# HPCAL1 (Hippocalcin-like protein 1) in Equus caballus

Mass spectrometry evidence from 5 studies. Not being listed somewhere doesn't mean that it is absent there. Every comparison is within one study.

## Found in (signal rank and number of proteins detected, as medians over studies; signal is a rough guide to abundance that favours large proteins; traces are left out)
endometrium | no. 910 of 2000 (1 study)
superficial digital flexor tendon | no. 1900 of 4600 (1 study)
myofibroblasts | no. 1700 of 3200 (1 study)
deep digital flexor tendon | no. 2200 of 3900 (1 study)
common digital extensor tendon | no. 2200 of 3800 (1 study)
articular cartilage | no. 2100 of 3000 (1 study)
right atrium | no. 2900 of 4800 (1 study)
left ventricle | no. 2900 of 4500 (1 study)
left atrium | no. 3000 of 4500 (1 study)
right ventricle | no. 3200 of 4600 (1 study)